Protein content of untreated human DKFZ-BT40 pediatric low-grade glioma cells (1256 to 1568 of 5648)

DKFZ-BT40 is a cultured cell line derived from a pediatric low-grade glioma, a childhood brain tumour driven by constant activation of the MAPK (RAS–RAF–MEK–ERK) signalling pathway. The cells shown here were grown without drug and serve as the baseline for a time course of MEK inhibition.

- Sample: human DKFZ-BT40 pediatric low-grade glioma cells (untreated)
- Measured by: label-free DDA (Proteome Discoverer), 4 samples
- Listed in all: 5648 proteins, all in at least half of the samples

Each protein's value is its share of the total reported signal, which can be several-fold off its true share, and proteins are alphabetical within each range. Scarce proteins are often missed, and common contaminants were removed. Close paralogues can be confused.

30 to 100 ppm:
- ABCF1, ATP-binding cassette sub-family F member 1 [Q8NE71]
- ABHD10, Palmitoyl-protein thioesterase ABHD10, mitochondrial [Q9NUJ1]
- ABHD11, sn-1-specific diacylglycerol lipase ABHD11 [Q8NFV4]
- ACAA1, 3-ketoacyl-CoA thiolase, peroxisomal [P09110]
- ACAD9, Complex I assembly factor ACAD9, mitochondrial [Q9H845]
- ACAT2, Acetyl-CoA acetyltransferase, cytosolic [Q9BWD1]
- ACBD3, Golgi resident protein GCP60 [Q9H3P7]
- ACP1, Low molecular weight phosphotyrosine protein phosphatase [P24666]
- ADAMTSL1, ADAMTS-like protein 1 [Q8N6G6]
- ADD2, Beta-adducin [P35612]
- ADD3, Gamma-adducin [Q9UEY8]
- ADK, Adenosine kinase [P55263]
- AGL, Glycogen debranching enzyme [P35573]
- AGTPBP1, Cytosolic carboxypeptidase 1 [Q9UPW5]
- AIMP2, Aminoacyl tRNA synthase complex-interacting multifunctional protein 2 [Q13155]
- ALDH1B1, Aldehyde dehydrogenase X, mitochondrial [P30837]
- ALDH1L2, Mitochondrial 10-formyltetrahydrofolate dehydrogenase [Q3SY69]
- ALDH8A1, 2-aminomuconic semialdehyde dehydrogenase [Q9H2A2]
- AMPD2, AMP deaminase 2 [Q01433]
- ANKRD17, Ankyrin repeat domain-containing protein 17 [O75179]
- AP1M1, AP-1 complex subunit mu-1 [Q9BXS5]
- AP2M1, AP-2 complex subunit mu [Q96CW1]
- AP3M1, AP-3 complex subunit mu-1 [Q9Y2T2]
- APEH, Acylamino-acid-releasing enzyme [P13798]
- ARHGAP1, Rho GTPase-activating protein 1 [Q07960]
- ASAP1, Arf-GAP with SH3 domain, ANK repeat and PH domain-containing protein 1 [Q9ULH1]
- ATP13A1, Endoplasmic reticulum transmembrane helix translocase [Q9HD20]
- ATP6V1E1, V-type proton ATPase subunit E 1 [P36543]
- BAG2, BAG family molecular chaperone regulator 2 [O95816]
- BAG3, BAG family molecular chaperone regulator 3 [O95817]
- BAIAP2, BAR/IMD domain-containing adapter protein 2 [Q9UQB8]
- BAX, Apoptosis regulator BAX [Q07812]
- BCKDK, Branched-chain alpha-ketoacid dehydrogenase kinase [O14874]
- BCL2L13, Bcl-2-like protein 13 [Q9BXK5]
- BOLA2, BolA-like protein 2 [Q9H3K6]
- C3, Complement C3 [P01024]
- CBS, Cystathionine beta-synthase-like protein [P0DN79]
- CCN1, CCN family member 1 [O00622]
- CD276, CD276 antigen [Q5ZPR3]
- CD47, Leukocyte surface antigen CD47 [Q08722]
- CDC42BPB, Serine/threonine-protein kinase MRCK beta [Q9Y5S2]
- CDC5L, Cell division cycle 5-like protein [Q99459]
- CELF1, CUGBP Elav-like family member 1 [Q92879]
- CFL2, Cofilin-2 [Q9Y281]
- CHCHD3, MICOS complex subunit MIC19 [Q9NX63]
- CHERP, Calcium homeostasis endoplasmic reticulum protein [Q8IWX8]
- CLINT1, Clathrin interactor 1 [Q14677]
- CMPK1, UMP-CMP kinase [P30085]
- CNN2, Calponin-2 [Q99439]
- COPE, Coatomer subunit epsilon [O14579]
- COPG2, Coatomer subunit gamma-2 [Q9UBF2]
- COPZ1, Coatomer subunit zeta-1 [P61923]
- CORO1B, Coronin-1B [Q9BR76]
- CORO7, Coronin-7 [P57737]
- COX7A2, Cytochrome c oxidase subunit 7A2, mitochondrial [P14406]
- CPOX, Oxygen-dependent coproporphyrinogen-III oxidase, mitochondrial [P36551]
- CPSF7, Cleavage and polyadenylation specificity factor subunit 7 [Q8N684]
- CSNK2B, Casein kinase II subunit beta [P67870]
- CSPG4, Chondroitin sulfate proteoglycan 4 [Q6UVK1]
- CTNNA1, Catenin alpha-1 [P35221]
- CTSA, Lysosomal protective protein [P10619]
- CTSC, Dipeptidyl peptidase 1 [P53634]
- DCPS, m7GpppX diphosphatase [Q96C86]
- DDAH1, N(G),N(G)-dimethylarginine dimethylaminohydrolase 1 [O94760]
- DDT, D-dopachrome decarboxylase [P30046]
- DDX42, ATP-dependent RNA helicase DDX42 [Q86XP3]
- DFFA, DNA fragmentation factor subunit alpha [O00273]
- DHRS7, Dehydrogenase/reductase SDR family member 7 [Q9Y394]
- DKC1, H/ACA ribonucleoprotein complex subunit DKC1 [O60832]
- DNAJB1, DnaJ homolog subfamily B member 1 [P25685]
- DNAJC3, DnaJ homolog subfamily C member 3 [Q13217]
- DNMBP, Dynamin-binding protein [Q6XZF7]
- DNPEP, Aspartyl aminopeptidase [Q9ULA0]
- DPF2, Zinc finger protein ubi-d4 [Q92785]
- DPP9, Dipeptidyl peptidase 9 [Q86TI2]
- DST, Dystonin [Q03001]
- DYNLRB1, Dynein light chain roadblock-type 1 [Q9NP97]
- ECE1, Endothelin-converting enzyme 1 [P42892]
- ECH1, Delta(3,5)-Delta(2,4)-dienoyl-CoA isomerase, mitochondrial [Q13011]
- ECI1, Enoyl-CoA delta isomerase 1, mitochondrial [P42126]
- ECM1, Extracellular matrix protein 1 [Q16610]
- EIF1AY, Eukaryotic translation initiation factor 1A, Y-chromosomal [O14602]
- EIF4A2, Eukaryotic initiation factor 4A-II [Q14240]
- EIF4E, Eukaryotic translation initiation factor 4E [P06730]
- EIF4G3, Eukaryotic translation initiation factor 4 gamma 3 [O43432]
- EMC1, ER membrane protein complex subunit 1 [Q8N766]
- EMD, Emerin [P50402]
- EMILIN1, EMILIN-1 [Q9Y6C2]
- ERLIN1, Erlin-1 [O75477]
- ERLIN2, Erlin-2 [O94905]
- ESM1, Endothelial cell-specific molecule 1 [Q9NQ30]
- ESYT2, Extended synaptotagmin-2 [A0FGR8]
- ETHE1, Persulfide dioxygenase ETHE1, mitochondrial [O95571]
- EXOSC6, Exosome complex component MTR3 [Q5RKV6]
- FAM114A1, Protein NOXP20 [Q8IWE2]
- FAM3C, Protein FAM3C [Q92520]
- FERMT2, Fermitin family homolog 2 [Q96AC1]
- FKBP5, Peptidyl-prolyl cis-trans isomerase FKBP5 [Q13451]
- FLII, Protein flightless-1 homolog [Q13045]
- G3BP2, Ras GTPase-activating protein-binding protein 2 [Q9UN86]
- GAPVD1, GTPase-activating protein and VPS9 domain-containing protein 1 [Q14C86]
- GBE1, 1,4-alpha-glucan-branching enzyme [Q04446]
- GBF1, Golgi-specific brefeldin A-resistance guanine nucleotide exchange factor 1 [Q92538]
- GDF15, Growth/differentiation factor 15 [Q99988]
- GEMIN5, Gem-associated protein 5 [Q8TEQ6]
- GFM1, Elongation factor G, mitochondrial [Q96RP9]
- GLOD4, Glyoxalase domain-containing protein 4 [Q9HC38]
- GMFB, Glia maturation factor beta [P60983]
- GNAS, Guanine nucleotide-binding protein G(s) subunit alpha isoforms XLas [Q5JWF2]
- GNG12, Guanine nucleotide-binding protein G(I)/G(S)/G(O) subunit gamma-12 [Q9UBI6]
- GNPNAT1, Glucosamine 6-phosphate N-acetyltransferase [Q96EK6]
- GOLGA4, Golgin subfamily A member 4 [Q13439]
- GPS1, COP9 signalosome complex subunit 1 [Q13098]
- GPX8, Probable glutathione peroxidase 8 [Q8TED1]
- GSR, Glutathione reductase, mitochondrial [P00390]
- HACD3, Very-long-chain (3R)-3-hydroxyacyl-CoA dehydratase 3 [Q9P035]
- HARS2, Histidine--tRNA ligase, mitochondrial [P49590]
- HDGFL3, Hepatoma-derived growth factor-related protein 3 [Q9Y3E1]
- HGS, Hepatocyte growth factor-regulated tyrosine kinase substrate [O14964]
- HIBCH, 3-hydroxyisobutyryl-CoA hydrolase, mitochondrial [Q6NVY1]
- HIP1, Huntingtin-interacting protein 1 [O00291]
- HSPA13, Heat shock 70 kDa protein 13 [P48723]
- IFI16, Gamma-interferon-inducible protein 16 [Q16666]
- IFIT1, Antiviral innate immune response effector IFIT1 [P09914]
- IKBIP, Inhibitor of nuclear factor kappa-B kinase-interacting protein [Q70UQ0]
- ILK, Scaffold protein ILK [Q13418]
- IPO9, Importin-9 [Q96P70]
- ITGA2, Integrin alpha-2 [P17301]
- LARP1, La-related protein 1 [Q6PKG0]
- LARP4B, La-related protein 4B [Q92615]
- LAS1L, Ribosomal biogenesis protein LAS1L [Q9Y4W2]
- LPP, Lipoma-preferred partner [Q93052]
- LPXN, Leupaxin [O60711]
- LRRC47, Leucine-rich repeat-containing protein 47 [Q8N1G4]
- LYPLA1, Acyl-protein thioesterase 1 [O75608]
- MAN2B1, Lysosomal alpha-mannosidase [O00754]
- MAPK1, Mitogen-activated protein kinase 1 [P28482]
- MAT2B, Methionine adenosyltransferase 2 subunit beta [Q9NZL9]
- MAVS, Mitochondrial antiviral-signaling protein [Q7Z434]
- MELTF, Melanotransferrin [P08582]
- MFGE8, Lactadherin [Q08431]
- MGST3, Glutathione S-transferase 3, mitochondrial [O14880]
- MINPP1, Multiple inositol polyphosphate phosphatase 1 [Q9UNW1]
- MLEC, Malectin [Q14165]
- MOGS, Mannosyl-oligosaccharide glucosidase [Q13724]
- MPHOSPH6, M-phase phosphoprotein 6 [Q99547]
- MRC2, C-type mannose receptor 2 [Q9UBG0]
- MRPL12, Large ribosomal subunit protein bL12m [P52815]
- MRPL44, Large ribosomal subunit protein mL44 [Q9H9J2]
- MRPS22, Small ribosomal subunit protein mS22 [P82650]
- MSH2, DNA mismatch repair protein Msh2 [P43246]
- MT-CO2, Cytochrome c oxidase subunit 2 [P00403]
- MTREX, Exosome RNA helicase MTR4 [P42285]
- MYH11, Myosin-11 [P35749]
- MYO6, Unconventional myosin-VI [Q9UM54]
- NANS, N-acetylneuraminate-9-phosphate synthase [Q9NR45]
- NAXE, NAD(P)H-hydrate epimerase [Q8NCW5]
- NBAS, NBAS subunit of NRZ tethering complex [A2RRP1]
- NCBP1, Nuclear cap-binding protein subunit 1 [Q09161]
- NCKAP1, Nck-associated protein 1 [Q9Y2A7]
- NDUFA13, NADH dehydrogenase [ubiquinone] 1 alpha subcomplex subunit 13 [Q9P0J0]
- NDUFA5, NADH dehydrogenase [ubiquinone] 1 alpha subcomplex subunit 5 [Q16718]
- NDUFAF2, NADH dehydrogenase [ubiquinone] 1 alpha subcomplex assembly factor 2 [Q8N183]
- NDUFB9, NADH dehydrogenase [ubiquinone] 1 beta subcomplex subunit 9 [Q9Y6M9]
- NDUFS6, NADH dehydrogenase [ubiquinone] iron-sulfur protein 6, mitochondrial [O75380]
- NDUFV2, NADH dehydrogenase [ubiquinone] flavoprotein 2, mitochondrial [P19404]
- NIPSNAP1, Protein NipSnap homolog 1 [Q9BPW8]
- NIT2, Omega-amidase NIT2 [Q9NQR4]
- NNT, NAD(P) transhydrogenase, mitochondrial [Q13423]
- NOLC1, Nucleolar and coiled-body phosphoprotein 1 [Q14978]
- NPTN, Neuroplastin [Q9Y639]
- NRCAM, Neuronal cell adhesion molecule [Q92823]
- NRDC, Nardilysin [O43847]
- NSF, Vesicle-fusing ATPase [P46459]
- NUDT5, ADP-sugar pyrophosphatase [Q9UKK9]
- NUP160, Nuclear pore complex protein Nup160 [Q12769]
- NUP214, Nuclear pore complex protein Nup214 [P35658]
- NUP50, Nuclear pore complex protein Nup50 [Q9UKX7]
- NUP62, Nuclear pore glycoprotein p62 [P37198]
- OS9, Protein OS-9 [Q13438]
- OSBP, Oxysterol-binding protein 1 [P22059]
- OTUB1, Ubiquitin thioesterase OTUB1 [Q96FW1]
- PABPC4, Polyadenylate-binding protein 4 [Q13310]
- PAFAH1B2, Platelet-activating factor acetylhydrolase IB subunit alpha2 [P68402]
- PALS2, Protein PALS2 [Q9NZW5]
- PAPSS1, Bifunctional 3'-phosphoadenosine 5'-phosphosulfate synthase 1 [O43252]
- PCMT1, Protein-L-isoaspartate(D-aspartate) O-methyltransferase [P22061]
- PDCD5, Programmed cell death protein 5 [O14737]
- PDCD6, Programmed cell death protein 6 [O75340]
- PDLIM5, PDZ and LIM domain protein 5 [Q96HC4]
- PFDN6, Prefoldin subunit 6 [O15212]
- PFKM, ATP-dependent 6-phosphofructokinase, muscle type [P08237]
- PIK3R4, Phosphoinositide 3-kinase regulatory subunit 4 [Q99570]
- PIP4K2A, Phosphatidylinositol 5-phosphate 4-kinase type-2 alpha [P48426]
- PITPNB, Phosphatidylinositol transfer protein beta isoform [P48739]
- PMPCA, Mitochondrial-processing peptidase subunit alpha [Q10713]
- PMPCB, Mitochondrial-processing peptidase subunit beta [O75439]
- POGLUT3, Protein O-glucosyltransferase 3 [Q7Z4H8]
- POLR2B, DNA-directed RNA polymerase II subunit RPB2 [P30876]
- POR, NADPH--cytochrome P450 reductase [P16435]
- PPFIBP1, Liprin-beta-1 [Q86W92]
- PPL, Periplakin [O60437]
- PPP1CB, Serine/threonine-protein phosphatase PP1-beta catalytic subunit [P62140]
- PPP1R12A, Protein phosphatase 1 regulatory subunit 12A [O14974]
- PPP2R2A, Serine/threonine-protein phosphatase 2A 55 kDa regulatory subunit B alpha isoform [P63151]
- PREP, Prolyl endopeptidase [P48147]
- PRKAR2B, cAMP-dependent protein kinase type II-beta regulatory subunit [P31323]
- PRP4K, Serine/threonine-protein kinase PRP4 homolog [Q13523]
- PRPF4, U4/U6 small nuclear ribonucleoprotein Prp4 [O43172]
- PRRC2C, Protein PRRC2C [Q9Y520]
- PRRX1, Paired mesoderm homeobox protein 1 [P54821]
- PSMB3, Proteasome subunit beta type-3 [P49720]
- PSMB8, Proteasome subunit beta type-8 [P28062]
- PSMD8, 26S proteasome non-ATPase regulatory subunit 8 [P48556]
- PTGR1, Prostaglandin reductase 1 [Q14914]
- PTPRF, Receptor-type tyrosine-protein phosphatase F [P10586]
- PWP2, Periodic tryptophan protein 2 homolog [Q15269]
- QKI, KH domain-containing RNA-binding protein QKI [Q96PU8]
- RAB10, Ras-related protein Rab-10 [P61026]
- RAB21, Ras-related protein Rab-21 [Q9UL25]
- RAB3B, Ras-related protein Rab-3B [P20337]
- RAB5A, Ras-related protein Rab-5A [P20339]
- RAB5B, Ras-related protein Rab-5B [P61020]
- RAB5C, Ras-related protein Rab-5C [P51148]
- RAB8A, Ras-related protein Rab-8A [P61006]
- RABL3, Rab-like protein 3 [Q5HYI8]
- RAD21, Double-strand-break repair protein rad21 homolog [O60216]
- RBM10, RNA-binding protein 10 [P98175]
- RBM4, RNA-binding protein 4 [Q9BWF3]
- RCN2, Reticulocalbin-2 [Q14257]
- RDH11, Retinol dehydrogenase 11 [Q8TC12]
- RDX, Radixin [P35241]
- REXO2, Oligoribonuclease, mitochondrial [Q9Y3B8]
- RHOC, Rho-related GTP-binding protein RhoC [P08134]
- RIN1, Ras and Rab interactor 1 [Q13671]
- RNPEP, Aminopeptidase B [Q9H4A4]
- RNPS1, RNA-binding protein with serine-rich domain 1 [Q15287]
- RPA1, Replication protein A 70 kDa DNA-binding subunit [P27694]
- RPA2, Replication protein A 32 kDa subunit [P15927]
- RPL34, Large ribosomal subunit protein eL34 [P49207]
- RPL35A, Large ribosomal subunit protein eL33 [P18077]
- RRAS, Ras-related protein R-Ras [P10301]
- RRAS2, Ras-related protein R-Ras2 [P62070]
- RRM1, Ribonucleoside-diphosphate reductase large subunit [P23921]
- RRM2, Ribonucleoside-diphosphate reductase subunit M2 [P31350]
- RSL1D1, Ribosomal L1 domain-containing protein 1 [O76021]
- RTN3, Reticulon-3 [O95197]
- SAMM50, Sorting and assembly machinery component 50 homolog [Q9Y512]
- SAR1A, Small COPII coat GTPase SAR1A [Q9NR31]
- SART1, U4/U6.U5 tri-snRNP-associated protein 1 [O43290]
- SBDS, Ribosome maturation protein SBDS [Q9Y3A5]
- SCAF4, SR-related and CTD-associated factor 4 [O95104]
- SCAMP3, Secretory carrier-associated membrane protein 3 [O14828]
- SCCPDH, Saccharopine dehydrogenase-like oxidoreductase [Q8NBX0]
- SCFD1, Sec1 family domain-containing protein 1 [Q8WVM8]
- SDC1, Syndecan-1 [P18827]
- SEC14L2, SEC14-like protein 2 [O76054]
- SEC22B, Vesicle-trafficking protein SEC22b [O75396]
- SEC63, Translocation protein SEC63 homolog [Q9UGP8]
- SH3BGRL, Adapter SH3BGRL [O75368]
- SHC1, SHC-transforming protein 1 [P29353]
- SIL1, Nucleotide exchange factor SIL1 [Q9H173]
- SKP1, S-phase kinase-associated protein 1 [P63208]
- SMAD1, Mothers against decapentaplegic homolog 1 [Q15797]
- SMCHD1, Structural maintenance of chromosomes flexible hinge domain-containing protein 1 [A6NHR9]
- SNW1, SNW domain-containing protein 1 [Q13573]
- SNX9, Sorting nexin-9 [Q9Y5X1]
- SORD, Sorbitol dehydrogenase [Q00796]
- SPAG9, C-Jun-amino-terminal kinase-interacting protein 4 [O60271]
- SPATS2, Spermatogenesis-associated serine-rich protein 2 [Q86XZ4]
- SPRY4, Protein sprouty homolog 4 [Q9C004]
- SRSF10, Serine/arginine-rich splicing factor 10 [O75494]
- STT3A, Dolichyl-diphosphooligosaccharide--protein glycosyltransferase subunit STT3A [P46977]
- STX8, Syntaxin-8 [Q9UNK0]
- SUGT1, Protein SGT1 homolog [Q9Y2Z0]
- SUMF2, Inactive C-alpha-formylglycine-generating enzyme 2 [Q8NBJ7]
- SUPT6H, Transcription elongation factor SPT6 [Q7KZ85]
- TBC1D5, TBC1 domain family member 5 [Q92609]
- TBL1XR1, F-box-like/WD repeat-containing protein TBL1XR1 [Q9BZK7]
- THY1, Thy-1 membrane glycoprotein [P04216]
- TIAL1, Nucleolysin TIAR [Q01085]
- TIMM13, Mitochondrial import inner membrane translocase subunit Tim13 [Q9Y5L4]
- TIMP3, Metalloproteinase inhibitor 3 [P35625]
- TM9SF3, Transmembrane 9 superfamily member 3 [Q9HD45]
- TMED2, Transmembrane emp24 domain-containing protein 2 [Q15363]
- TMED7, Transmembrane emp24 domain-containing protein 7 [Q9Y3B3]
- TMED9, Transmembrane emp24 domain-containing protein 9 [Q9BVK6]
- TMEM33, Transmembrane protein 33 [P57088]
- TMEM43, Transmembrane protein 43 [Q9BTV4]
- TMX1, Thioredoxin-related transmembrane protein 1 [Q9H3N1]
- TOMM22, Mitochondrial import receptor subunit TOM22 homolog [Q9NS69]
- TP53BP2, Apoptosis-stimulating of p53 protein 2 [Q13625]
- TPP1, Tripeptidyl-peptidase 1 [O14773]
- TRA2B, Transformer-2 protein homolog beta [P62995]
- TRAM1, Translocating chain-associated membrane protein 1 [Q15629]
- TRIP10, Cdc42-interacting protein 4 [Q15642]
- TRMT10C, tRNA methyltransferase 10 homolog C [Q7L0Y3]
- TRMT1L, tRNA (guanine(27)-N(2))-dimethyltransferase [Q7Z2T5]
- TST, Thiosulfate sulfurtransferase [Q16762]
- TTLL12, Tubulin--tyrosine ligase-like protein 12 [Q14166]
- TUBB4A, Tubulin beta-4A chain [P04350]
- TWF1, Twinfilin-1 [Q12792]
- TXNDC17, Thioredoxin domain-containing protein 17 [Q9BRA2]
- U2SURP, U2 snRNP-associated SURP motif-containing protein [O15042]
- UGP2, UTP--glucose-1-phosphate uridylyltransferase [Q16851]
- UPP1, Uridine phosphorylase 1 [Q16831]
- VASP, Vasodilator-stimulated phosphoprotein [P50552]
- VAT1L, Synaptic vesicle membrane protein VAT-1 homolog-like [Q9HCJ6]
- VPS26A, Vacuolar protein sorting-associated protein 26A [O75436]
- WDR12, Ribosome biogenesis protein WDR12 [Q9GZL7]
- WDR77, Methylosome protein WDR77 [Q9BQA1]
- XPNPEP1, Xaa-Pro aminopeptidase 1 [Q9NQW7]
- YWHAH, 14-3-3 protein eta [Q04917]